Delta-1-pyrroline-5-carboxylate synthase (ALDH18A1) in Canis lupus [E2QYZ0]

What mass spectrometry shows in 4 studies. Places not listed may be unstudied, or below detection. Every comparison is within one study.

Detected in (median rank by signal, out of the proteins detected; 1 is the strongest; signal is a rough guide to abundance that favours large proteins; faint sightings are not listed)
• mammary tumor: #910 of 2000 (1 study)
• endothelial colony-forming cells: #1800 of 7200 (1 study)
• MDCK cells (Canis lupus familiaris with Influenza A virus): #850 of 1300 (1 study)
• SI-6 cells (Canis lupus familiaris with Influenza A virus): #910 of 1300 (1 study)

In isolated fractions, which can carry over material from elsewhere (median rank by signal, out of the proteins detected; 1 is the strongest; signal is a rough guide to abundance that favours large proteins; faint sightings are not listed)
• jejunum, mucus: #760 of 3500 (1 study)
• duodenum, mucus: #850 of 3300 (1 study)
• distal colon, mucus: #990 of 3600 (1 study)